## GLYMA_13G109700 (Oxidored_FMN domain-containing protein) in Glycine max

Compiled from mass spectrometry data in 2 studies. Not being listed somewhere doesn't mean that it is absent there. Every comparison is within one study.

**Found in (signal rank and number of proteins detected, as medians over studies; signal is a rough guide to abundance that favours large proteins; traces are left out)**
  root	no. 510 of 5500 (1 study)
  leaf	no. 680 of 7200 (1 study)

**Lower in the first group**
  flooding (2 days) vs non-flooded, in wild type — roots including hypocotyl of 4-day-old soybean seedlings, cultivar Enrei — 1.6x (n=3)